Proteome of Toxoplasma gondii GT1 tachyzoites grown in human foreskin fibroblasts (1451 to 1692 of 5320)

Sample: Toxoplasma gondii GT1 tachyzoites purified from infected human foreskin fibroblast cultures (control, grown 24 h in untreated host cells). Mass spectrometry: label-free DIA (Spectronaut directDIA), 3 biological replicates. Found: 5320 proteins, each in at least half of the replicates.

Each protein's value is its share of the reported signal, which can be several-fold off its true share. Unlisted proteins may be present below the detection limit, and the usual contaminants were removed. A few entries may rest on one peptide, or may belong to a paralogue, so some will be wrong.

TGGT1_203490 [transcript=TGGT1_203490-t26_1]: 69 ppm; hypothetical protein (TGGT1_244470) [transcript=TGGT1_244470-t26_1]: 69 ppm; hypothetical protein (TGGT1_236560) [transcript=TGGT1_236560-t26_1]: 69 ppm; programmed cell death 5 protein (TGGT1_207690) [transcript=TGGT1_207690-t26_1]: 69 ppm; endonuclease/exonuclease/phosphatase family protein (TGGT1_249030) [transcript=TGGT1_249030-t26_1]: 69 ppm; Na+/H+ exchanger NHE1 (TGGT1_259200B) [transcript=TGGT1_259200B-t26_1]: 69 ppm; WD-40 repeat protein (TGGT1_234610) [transcript=TGGT1_234610-t26_1]: 69 ppm; hypothetical protein (TGGT1_230510) [transcript=TGGT1_230510-t26_1]: 68 ppm; hypothetical protein (TGGT1_313070) [transcript=TGGT1_313070-t26_1]: 68 ppm; hypothetical protein (TGGT1_217000) [transcript=TGGT1_217000-t26_1]: 68 ppm; hypothetical protein (TGGT1_232800) [transcript=TGGT1_232800-t26_1]: 68 ppm; putative alternative splicing type 3 and (TGGT1_210980) [transcript=TGGT1_210980-t26_1]: 68 ppm; FHA domain-containing protein (TGGT1_267600) [transcript=TGGT1_267600-t26_1]: 68 ppm; HEAT repeat-containing protein (TGGT1_266280) [transcript=TGGT1_266280-t26_1]: 68 ppm.
ccr4-associated factor family protein (TGGT1_260240) [transcript=TGGT1_260240-t26_1]: 68 ppm; RecF/RecN/SMC N terminal domain-containing protein (TGGT1_231170) [transcript=TGGT1_231170-t26_1]: 68 ppm; apicoplast triosephosphate translocator APT1 (TGGT1_261070) [transcript=TGGT1_261070-t26_1]: 68 ppm; putative DNA topoisomerase III beta-1 (TGGT1_264450) [transcript=TGGT1_264450-t26_1]: 68 ppm; pyruvate phosphate dikinase, pep/pyruvate binding domain-containing protein (TGGT1_290960) [transcript=TGGT1_290960-t26_1]: 68 ppm; SPRY domain-containing protein (TGGT1_293060) [transcript=TGGT1_293060-t26_1]: 68 ppm; putative zinc finger (C-x8-C-x5-C-x3-H)-2 (TGGT1_236840) [transcript=TGGT1_236840-t26_1]: 68 ppm; Sel1 repeat-containing protein (TGGT1_254490) [transcript=TGGT1_254490-t26_1]: 67 ppm; putative ATP-dependent RNA helicase DDX1 (TGGT1_207430) [transcript=TGGT1_207430-t26_1]: 67 ppm; hypothetical protein (TGGT1_270360) [transcript=TGGT1_270360-t26_1]: 67 ppm; SAG-related sequence SRS19B (TGGT1_301150) [transcript=TGGT1_301150-t26_1]: 67 ppm; putative ethylene-responsive RNA helicase (TGGT1_313240) [transcript=TGGT1_313240-t26_1]: 67 ppm; hypothetical protein (TGGT1_237015) [transcript=TGGT1_237015-t26_1]: 67 ppm; hypothetical protein (TGGT1_229470) [transcript=TGGT1_229470-t26_1]: 67 ppm.
hypothetical protein (TGGT1_265150) [transcript=TGGT1_265150-t26_1]: 67 ppm; putative cytochrome C-type heme lyase (TGGT1_293390) [transcript=TGGT1_293390-t26_1]: 67 ppm; SNF2 family N-terminal domain-containing protein (TGGT1_310530) [transcript=TGGT1_310530-t26_1]: 67 ppm; hypothetical protein (TGGT1_233160) [transcript=TGGT1_233160-t26_1]: 67 ppm; putative NAD(P) transhydrogenase subunit beta (TGGT1_301210) [transcript=TGGT1_301210-t26_1]: 67 ppm; DHHC zinc finger domain-containing protein (TGGT1_293730) [transcript=TGGT1_293730-t26_1]: 67 ppm; ATG C terminal domain-containing protein (TGGT1_304630) [transcript=TGGT1_304630-t26_1]: 67 ppm; hypothetical protein (TGGT1_264090) [transcript=TGGT1_264090-t26_1]: 67 ppm; melibiase subfamily protein (TGGT1_309930) [transcript=TGGT1_309930-t26_1]: 66 ppm; diacylglycerol kinase accessory domain (presumed) domain-containing protein (TGGT1_202460) [transcript=TGGT1_202460-t26_1]: 66 ppm; hypothetical protein (TGGT1_220600) [transcript=TGGT1_220600-t26_1]: 66 ppm; hydrolase, alpha/beta fold family protein (TGGT1_267050) [transcript=TGGT1_267050-t26_1]: 66 ppm; DUF51 family protein (TGGT1_242000) [transcript=TGGT1_242000-t26_1]: 66 ppm; PDI family protein (TGGT1_225790) [transcript=TGGT1_225790-t26_1]: 66 ppm.
putative ribosomal rna assembly protein mis3 (TGGT1_262070) [transcript=TGGT1_262070-t26_1]: 66 ppm; DEAD/DEAH box helicase domain-containing protein (TGGT1_203220) [transcript=TGGT1_203220-t26_1]: 66 ppm; hypothetical protein (TGGT1_240500) [transcript=TGGT1_240500-t26_1]: 66 ppm; hypothetical protein (TGGT1_252380) [transcript=TGGT1_252380-t26_1]: 66 ppm; formin FRM2 (TGGT1_206580) [transcript=TGGT1_206580-t26_1]: 66 ppm; putative cell-cycle-control protein (translation regulation) (TGGT1_320430) [transcript=TGGT1_320430-t26_1]: 66 ppm; putative TDC1 (TGGT1_244370) [transcript=TGGT1_244370-t26_1]: 66 ppm; Memo family protein (TGGT1_227840) [transcript=TGGT1_227840-t26_1]: 66 ppm; hypothetical protein (TGGT1_266630) [transcript=TGGT1_266630-t26_1]: 65 ppm; hypothetical protein (TGGT1_279320) [transcript=TGGT1_279320-t26_1]: 65 ppm; phosphatidylinositol transfer protein (TGGT1_289570) [transcript=TGGT1_289570-t26_1]: 65 ppm; cyclin2 related protein (TGGT1_267580) [transcript=TGGT1_267580-t26_1]: 65 ppm; RNA recognition motif-containing protein (TGGT1_270640) [transcript=TGGT1_270640-t26_1]: 65 ppm; regulator of chromosome condensation (RCC1) repeat-containing protein (TGGT1_313860) [transcript=TGGT1_313860-t26_1]: 65 ppm.
ribosomal protein RPL37 (TGGT1_239330) [transcript=TGGT1_239330-t26_1]: 65 ppm; RNA helicase (UPF2 interacting domain) protein (TGGT1_291820) [transcript=TGGT1_291820-t26_1]: 65 ppm; hypothetical protein (TGGT1_225540) [transcript=TGGT1_225540-t26_1]: 65 ppm; hypothetical protein (TGGT1_276930) [transcript=TGGT1_276930-t26_1]: 65 ppm; putative glutaredoxin (TGGT1_279400) [transcript=TGGT1_279400-t26_1]: 64 ppm; hypothetical protein (TGGT1_236930) [transcript=TGGT1_236930-t26_1]: 64 ppm; hypothetical protein (TGGT1_232260) [transcript=TGGT1_232260-t26_1]: 64 ppm; SAG-related sequence SRS19C (TGGT1_301160) [transcript=TGGT1_301160-t26_1]: 64 ppm; hypothetical protein (TGGT1_258360) [transcript=TGGT1_258360-t26_1]: 64 ppm; hypothetical protein (TGGT1_211460) [transcript=TGGT1_211460-t26_1]: 64 ppm; putative thioredoxin (TGGT1_216510) [transcript=TGGT1_216510-t26_1]: 64 ppm; SNARE domain-containing protein (TGGT1_204060) [transcript=TGGT1_204060-t26_1]: 64 ppm; Sec1 family protein (TGGT1_213072) [transcript=TGGT1_213072-t26_1]: 64 ppm; AP2 domain transcription factor AP2VIII-7 (TGGT1_269010) [transcript=TGGT1_269010-t26_1]: 64 ppm.
ribosomal RNA large subunit methyltransferase J protein (TGGT1_207990) [transcript=TGGT1_207990-t26_1]: 64 ppm; hypothetical protein (TGGT1_265090) [transcript=TGGT1_265090-t26_1]: 64 ppm; hypothetical protein (TGGT1_264770) [transcript=TGGT1_264770-t26_1]: 64 ppm; hypothetical protein (TGGT1_301410) [transcript=TGGT1_301410-t26_1]: 64 ppm; snoRNA binding domain-containing protein (TGGT1_244100) [transcript=TGGT1_244100-t26_1]: 63 ppm; Oxysterol-binding protein (TGGT1_264760) [transcript=TGGT1_264760-t26_1]: 63 ppm; NADPH-glutathione reductase (TGGT1_219130) [transcript=TGGT1_219130-t26_1]: 63 ppm; cell cycle regulator protein (TGGT1_221490) [transcript=TGGT1_221490-t26_1]: 63 ppm; Lon protease family protein (TGGT1_308580) [transcript=TGGT1_308580-t26_1]: 63 ppm; hypothetical protein (TGGT1_212220) [transcript=TGGT1_212220-t26_1]: 63 ppm; HEAT repeat-containing protein (TGGT1_280540) [transcript=TGGT1_280540-t26_1]: 63 ppm; putative ATPase (TGGT1_255350) [transcript=TGGT1_255350-t26_1]: 63 ppm; mannosyl-oligosaccharide glucosidase (TGGT1_242020) [transcript=TGGT1_242020-t26_1]: 63 ppm; hypothetical protein (TGGT1_220260) [transcript=TGGT1_220260-t26_1]: 63 ppm.
putative myosin regulatory light chain (TGGT1_315780) [transcript=TGGT1_315780-t26_1]: 63 ppm; anti-silencing protein, ASF1 family protein (TGGT1_209140) [transcript=TGGT1_209140-t26_1]: 63 ppm; putative mitochondrial inner membrane translocase TIM44 (TGGT1_227830) [transcript=TGGT1_227830-t26_1]: 63 ppm; hypothetical protein (TGGT1_224130) [transcript=TGGT1_224130-t26_1]: 63 ppm; hypothetical protein (TGGT1_234470) [transcript=TGGT1_234470-t26_1]: 63 ppm; hypothetical protein (TGGT1_226680) [transcript=TGGT1_226680-t26_1]: 63 ppm; ATPase, AFG1 family protein (TGGT1_217020) [transcript=TGGT1_217020-t26_1]: 63 ppm; tetratricopeptide repeat-containing protein (TGGT1_243410) [transcript=TGGT1_243410-t26_1]: 62 ppm; putative PP2C (TGGT1_281580) [transcript=TGGT1_281580-t26_1]: 62 ppm; hypothetical protein (TGGT1_290710) [transcript=TGGT1_290710-t26_1]: 62 ppm; cactin (TGGT1_244380) [transcript=TGGT1_244380-t26_1]: 62 ppm; hypothetical protein (TGGT1_306910) [transcript=TGGT1_306910-t26_1]: 62 ppm; hypothetical protein (TGGT1_285250) [transcript=TGGT1_285250-t26_1]: 62 ppm; membrane protein (TGGT1_242840) [transcript=TGGT1_242840-t26_1]: 62 ppm.
ubiquitin-specific protease USP4 (TGGT1_263420) [transcript=TGGT1_263420-t26_1]: 62 ppm; hypothetical protein (TGGT1_313130) [transcript=TGGT1_313130-t26_1]: 62 ppm; translation initiation factor sui1 protein (TGGT1_211410) [transcript=TGGT1_211410-t26_1]: 62 ppm; putative replication factor C subunit 4 (TGGT1_210960) [transcript=TGGT1_210960-t26_1]: 62 ppm; hypothetical protein (TGGT1_219460) [transcript=TGGT1_219460-t26_1]: 62 ppm; aminotransferase, class V superfamily protein (TGGT1_211090) [transcript=TGGT1_211090-t26_1]: 62 ppm; putative flap structure-specific endonuclease 1 (TGGT1_251620) [transcript=TGGT1_251620-t26_1]: 62 ppm; hypothetical protein (TGGT1_263280) [transcript=TGGT1_263280-t26_1]: 62 ppm; hypothetical protein (TGGT1_278030) [transcript=TGGT1_278030-t26_1]: 62 ppm; hypothetical protein (TGGT1_254870) [transcript=TGGT1_254870-t26_1]: 62 ppm; protein tyrosine phosphatase family protein, ptpla protein (TGGT1_311290) [transcript=TGGT1_311290-t26_1]: 62 ppm; NLI interacting factor family phosphatase (TGGT1_269700) [transcript=TGGT1_269700-t26_1]: 61 ppm; PUB domain-containing protein (TGGT1_222110) [transcript=TGGT1_222110-t26_1]: 61 ppm; hypothetical protein (TGGT1_310420) [transcript=TGGT1_310420-t26_1]: 61 ppm.
putative L-asparaginase (TGGT1_288740) [transcript=TGGT1_288740-t26_1]: 61 ppm; hypothetical protein (TGGT1_259040) [transcript=TGGT1_259040-t26_1]: 61 ppm; hypothetical protein (TGGT1_289100) [transcript=TGGT1_289100-t26_1]: 61 ppm; Rab1 protein (TGGT1_258130) [transcript=TGGT1_258130-t26_1]: 61 ppm; transcription factor s-ii (tfiis), central domain-containing protein (TGGT1_224660) [transcript=TGGT1_224660-t26_1]: 61 ppm; RecF/RecN/SMC N terminal domain-containing protein (TGGT1_297800) [transcript=TGGT1_297800-t26_1]: 61 ppm; hypothetical protein (TGGT1_267650) [transcript=TGGT1_267650-t26_1]: 61 ppm; hypothetical protein (TGGT1_311220) [transcript=TGGT1_311220-t26_1]: 61 ppm; MORN repeat-containing protein (TGGT1_297150) [transcript=TGGT1_297150-t26_1]: 61 ppm; hypothetical protein (TGGT1_240220) [transcript=TGGT1_240220-t26_1]: 61 ppm; hypothetical protein (TGGT1_228100) [transcript=TGGT1_228100-t26_1]: 61 ppm; hypothetical protein (TGGT1_256030) [transcript=TGGT1_256030-t26_1]: 61 ppm; putative inositol(myo)-1(or 4)-monophosphatase 2 (TGGT1_222970) [transcript=TGGT1_222970-t26_1]: 60 ppm; Not1 N-terminal domain, CCR4-Not complex component protein (TGGT1_233020) [transcript=TGGT1_233020-t26_1]: 60 ppm.
GRAM domain-containing protein (TGGT1_311920) [transcript=TGGT1_311920-t26_1]: 60 ppm; hypothetical protein (TGGT1_289800) [transcript=TGGT1_289800-t26_1]: 60 ppm; tRNA (uracil-5-)-methyltransferase (TGGT1_250750) [transcript=TGGT1_250750-t26_1]: 60 ppm; MYND finger domain-containing protein (TGGT1_310850) [transcript=TGGT1_310850-t26_1]: 60 ppm; hypothetical protein (TGGT1_221230) [transcript=TGGT1_221230-t26_1]: 60 ppm; hypothetical protein (TGGT1_216580) [transcript=TGGT1_216580-t26_1]: 60 ppm; hypothetical protein (TGGT1_210700) [transcript=TGGT1_210700-t26_1]: 60 ppm; Sec7 domain-containing protein (TGGT1_228660) [transcript=TGGT1_228660-t26_1]: 60 ppm; putative RNA binding protein (TGGT1_203540) [transcript=TGGT1_203540-t26_1]: 60 ppm; U-snRNP-associated cyclophilin family protein (TGGT1_285760) [transcript=TGGT1_285760-t26_1]: 60 ppm; WD domain, G-beta repeat-containing protein (TGGT1_218420) [transcript=TGGT1_218420-t26_1]: 60 ppm; hypothetical protein (TGGT1_318525) [transcript=TGGT1_318525-t26_1]: 60 ppm; AP2 domain transcription factor AP2XI-4 (TGGT1_315760) [transcript=TGGT1_315760-t26_1]: 60 ppm; hypothetical protein (TGGT1_205360) [transcript=TGGT1_205360-t26_1]: 60 ppm.
hypothetical protein (TGGT1_297460) [transcript=TGGT1_297460-t26_1]: 59 ppm; 3-hydroxyacyl-CoA dehydrogenase, NAD binding domain-containing protein (TGGT1_232090) [transcript=TGGT1_232090-t26_1]: 59 ppm; DNA-directed RNA polymerase II RPB5 (TGGT1_240590) [transcript=TGGT1_240590-t26_1]: 59 ppm; hypothetical protein (TGGT1_202980) [transcript=TGGT1_202980-t26_1]: 59 ppm; hypothetical protein (TGGT1_219440) [transcript=TGGT1_219440-t26_1]: 59 ppm; SPOC domain-containing protein (TGGT1_224720) [transcript=TGGT1_224720-t26_1]: 59 ppm; putative vacuolar atp synthase subunit f (TGGT1_310960) [transcript=TGGT1_310960-t26_1]: 59 ppm; hypothetical protein (TGGT1_246940) [transcript=TGGT1_246940-t26_1]: 59 ppm; hypothetical protein (TGGT1_219640) [transcript=TGGT1_219640-t26_1]: 59 ppm; hypothetical protein (TGGT1_213300) [transcript=TGGT1_213300-t26_1]: 59 ppm; putative beta-tubulin cofactor D (TGGT1_297420) [transcript=TGGT1_297420-t26_1]: 59 ppm; glucosamine-fructose-6-phosphate aminotransferase (TGGT1_231350) [transcript=TGGT1_231350-t26_1]: 58 ppm; hypothetical protein (TGGT1_247600) [transcript=TGGT1_247600-t26_1]: 58 ppm; type I inorganic pyrophosphatase PPase (TGGT1_283830) [transcript=TGGT1_283830-t26_1]: 58 ppm.
polynucleotide kinase 3 phosphatase (TGGT1_208320) [transcript=TGGT1_208320-t26_1]: 58 ppm; hypothetical protein (TGGT1_288040) [transcript=TGGT1_288040-t26_1]: 58 ppm; hypothetical protein (TGGT1_252340) [transcript=TGGT1_252340-t26_1]: 58 ppm; hypothetical protein (TGGT1_226340) [transcript=TGGT1_226340-t26_1]: 58 ppm; zinc finger (CCCH type) motif-containing protein (TGGT1_218300) [transcript=TGGT1_218300-t26_1]: 58 ppm; hypothetical protein (TGGT1_239410) [transcript=TGGT1_239410-t26_1]: 58 ppm; putative Ras-related protein Rab-5C (TGGT1_219720) [transcript=TGGT1_219720-t26_1]: 58 ppm; ATPase family associated with various cellular activities (AAA) subfamily protein (TGGT1_242625) [transcript=TGGT1_242625-t26_1]: 58 ppm; G-protein beta WD-40 repeat containing protein (TGGT1_265410) [transcript=TGGT1_265410-t26_1]: 58 ppm; aldo/keto reductase family oxidoreductase (TGGT1_281620) [transcript=TGGT1_281620-t26_1]: 58 ppm; hypothetical protein (TGGT1_214250) [transcript=TGGT1_214250-t26_1]: 58 ppm; alveolin domain containing intermediate filament IMC9 (TGGT1_226220) [transcript=TGGT1_226220-t26_1]: 57 ppm; hypothetical protein (TGGT1_245560) [transcript=TGGT1_245560-t26_1]: 57 ppm; clathrin adaptor complex small chain subfamily protein (TGGT1_280550) [transcript=TGGT1_280550-t26_1]: 57 ppm.
zinc finger in N-recognin protein (TGGT1_203320) [transcript=TGGT1_203320-t26_1]: 57 ppm; serine/threonine phosophatase PP1 (TGGT1_310700) [transcript=TGGT1_310700-t26_1]: 57 ppm; peptidylprolyl isomerase domain-containing protein (TGGT1_320640) [transcript=TGGT1_320640-t26_1]: 57 ppm; hydroxyacylglutathione hydrolase (TGGT1_281630) [transcript=TGGT1_281630-t26_1]: 57 ppm; Ser/Thr phosphatase family protein (TGGT1_254770) [transcript=TGGT1_254770-t26_1]: 57 ppm; hypothetical protein (TGGT1_315530) [transcript=TGGT1_315530-t26_1]: 57 ppm; ankyrin repeat-containing protein (TGGT1_261710) [transcript=TGGT1_261710-t26_1]: 57 ppm; ck2 beta subunit (TGGT1_268810) [transcript=TGGT1_268810-t26_1]: 57 ppm; hypothetical protein (TGGT1_211630) [transcript=TGGT1_211630-t26_1]: 57 ppm; hypothetical protein (TGGT1_289290) [transcript=TGGT1_289290-t26_1]: 57 ppm; hypothetical protein (TGGT1_262980) [transcript=TGGT1_262980-t26_1]: 57 ppm; SWI2/SNF2 ISWI-like SANT (TGGT1_321440) [transcript=TGGT1_321440-t26_1]: 57 ppm; CBF/Mak21 family protein (TGGT1_313990) [transcript=TGGT1_313990-t26_1]: 56 ppm; zinc finger, c2h2 type domain-containing protein (TGGT1_286710) [transcript=TGGT1_286710-t26_1]: 56 ppm.
hypothetical protein (TGGT1_236140) [transcript=TGGT1_236140-t26_1]: 56 ppm; hypothetical protein (TGGT1_203150) [transcript=TGGT1_203150-t26_1]: 56 ppm; hypothetical protein (TGGT1_271740) [transcript=TGGT1_271740-t26_1]: 56 ppm; hypothetical protein (TGGT1_297120) [transcript=TGGT1_297120-t26_1]: 56 ppm; hypothetical protein (TGGT1_238510) [transcript=TGGT1_238510-t26_1]: 56 ppm; mediator complex subunit MED14 (TGGT1_229310) [transcript=TGGT1_229310-t26_1]: 56 ppm; brix domain-containing protein (TGGT1_232520) [transcript=TGGT1_232520-t26_1]: 56 ppm; hypothetical protein (TGGT1_225860) [transcript=TGGT1_225860-t26_1]: 56 ppm; hypothetical protein (TGGT1_209500) [transcript=TGGT1_209500-t26_1]: 56 ppm; hypothetical protein (TGGT1_270150) [transcript=TGGT1_270150-t26_1]: 56 ppm; hypothetical protein (TGGT1_285950) [transcript=TGGT1_285950-t26_1]: 56 ppm; G-patch domain-containing protein (TGGT1_214820) [transcript=TGGT1_214820-t26_1]: 56 ppm; 5'-nucleotidase, C-terminal domain-containing protein (TGGT1_239620) [transcript=TGGT1_239620-t26_1]: 55 ppm; hypothetical protein (TGGT1_215010) [transcript=TGGT1_215010-t26_1]: 55 ppm.
thioredoxin domain-containing protein (TGGT1_266620) [transcript=TGGT1_266620-t26_1]: 55 ppm; hypothetical protein (TGGT1_213610) [transcript=TGGT1_213610-t26_1]: 55 ppm; mediator complex subunit MED11 (TGGT1_254520) [transcript=TGGT1_254520-t26_1]: 55 ppm; folate-binding protein YgfZ protein (TGGT1_267560) [transcript=TGGT1_267560-t26_1]: 55 ppm; hypothetical protein (TGGT1_258820) [transcript=TGGT1_258820-t26_1]: 55 ppm; adaptin c-terminal domain-containing protein (TGGT1_272600) [transcript=TGGT1_272600-t26_1]: 55 ppm; hypothetical protein (TGGT1_306020) [transcript=TGGT1_306020-t26_1]: 55 ppm; putative beta-catenin family protein 1 (TGGT1_239930) [transcript=TGGT1_239930-t26_1]: 55 ppm; V-type H(+)-translocating pyrophosphatase VP1 (TGGT1_248670) [transcript=TGGT1_248670-t26_1]: 55 ppm; DEAD/DEAH box RNA helicase family protein (TGGT1_219200) [transcript=TGGT1_219200-t26_1]: 55 ppm; translin family protein (TGGT1_226720) [transcript=TGGT1_226720-t26_1]: 55 ppm; histidine acid phosphatase superfamily protein (TGGT1_304650) [transcript=TGGT1_304650-t26_1]: 55 ppm; hypothetical protein (TGGT1_236870) [transcript=TGGT1_236870-t26_1]: 55 ppm; cytokine induced apoptosis inhibitor 1 family protein (TGGT1_216900) [transcript=TGGT1_216900-t26_1]: 55 ppm.
peptidase family M3 protein (TGGT1_226420) [transcript=TGGT1_226420-t26_1]: 55 ppm; hypothetical protein (TGGT1_312260) [transcript=TGGT1_312260-t26_1]: 55 ppm; hypothetical protein (TGGT1_225320) [transcript=TGGT1_225320-t26_1]: 55 ppm; protein translocation complex, SEC61 gamma subunit (TGGT1_230380) [transcript=TGGT1_230380-t26_1]: 55 ppm; WD domain, G-beta repeat-containing protein (TGGT1_254480) [transcript=TGGT1_254480-t26_1]: 55 ppm; hypothetical protein (TGGT1_201270) [transcript=TGGT1_201270-t26_1]: 55 ppm; acetyltransferase, GNAT family protein (TGGT1_305450) [transcript=TGGT1_305450-t26_1]: 55 ppm; helicase associated domain (ha2) protein (TGGT1_260200) [transcript=TGGT1_260200-t26_1]: 54 ppm; tRNA nucleotidyltransferase/poly(A) polymerase family protein (TGGT1_315810) [transcript=TGGT1_315810-t26_1]: 54 ppm; adaptin n terminal region domain-containing protein (TGGT1_309370) [transcript=TGGT1_309370-t26_1]: 54 ppm; hypothetical protein (TGGT1_268580) [transcript=TGGT1_268580-t26_1]: 54 ppm; putative Ubiquitin-fold modifier 1 precursor family protein (TGGT1_311110) [transcript=TGGT1_311110-t26_1]: 54 ppm; hypothetical protein (TGGT1_214610) [transcript=TGGT1_214610-t26_1]: 54 ppm; TLD protein (TGGT1_237280) [transcript=TGGT1_237280-t26_1]: 54 ppm.
putative chaperone clpB protein (TGGT1_268650) [transcript=TGGT1_268650-t26_1]: 54 ppm; HECT-domain (ubiquitin-transferase) domain-containing protein (TGGT1_209000) [transcript=TGGT1_209000-t26_1]: 54 ppm; DNA-directed RNA polymerase I RPAC1 (TGGT1_267390) [transcript=TGGT1_267390-t26_1]: 54 ppm; hydrolase, NUDIX family protein (TGGT1_227450) [transcript=TGGT1_227450-t26_1]: 54 ppm; tetratricopeptide repeat-containing protein (TGGT1_289190) [transcript=TGGT1_289190-t26_1]: 54 ppm; hypothetical protein (TGGT1_264890) [transcript=TGGT1_264890-t26_1]: 54 ppm; phosphatidylinositol 3- and 4-kinase (TGGT1_296010) [transcript=TGGT1_296010-t26_1]: 54 ppm; histone lysine acetyltransferase HAT1 (TGGT1_293380) [transcript=TGGT1_293380-t26_1]: 54 ppm; putative centrin (TGGT1_260670) [transcript=TGGT1_260670-t26_1]: 54 ppm; NAD dependent epimerase/dehydratase family protein (TGGT1_246080) [transcript=TGGT1_246080-t26_1]: 54 ppm; zinc finger (CCCH type) motif-containing protein (TGGT1_202900) [transcript=TGGT1_202900-t26_1]: 54 ppm; putative SNARE protein (TGGT1_223620) [transcript=TGGT1_223620-t26_1]: 54 ppm; hypothetical protein (TGGT1_310180) [transcript=TGGT1_310180-t26_1]: 54 ppm; putative autophagy-related protein 3 atg3 (TGGT1_236110) [transcript=TGGT1_236110-t26_1]: 53 ppm.
RNA polymerase II accessory factor CDC73 (TGGT1_306210) [transcript=TGGT1_306210-t26_1]: 53 ppm; PCI domain-containing protein (TGGT1_264060) [transcript=TGGT1_264060-t26_1]: 53 ppm; transcription initiation factor TFIID subunit TAF5 (TGGT1_318260) [transcript=TGGT1_318260-t26_1]: 53 ppm; NUC153 domain-containing protein (TGGT1_271100) [transcript=TGGT1_271100-t26_1]: 53 ppm.